# napa – N-ethylmaleimide-sensitive factor attachment protein, alpha, Xenopus tropicalis

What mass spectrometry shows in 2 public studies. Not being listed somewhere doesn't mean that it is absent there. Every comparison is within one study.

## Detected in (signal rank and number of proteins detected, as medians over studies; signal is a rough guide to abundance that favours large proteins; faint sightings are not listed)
• toe tip with claw: rank 910 of 2100 (1 study)
• back skin: rank 930 of 2100 (1 study)
• toe tip: rank 1100 of 2300 (1 study)
• embryo: rank 1000 of 1900 (1 study)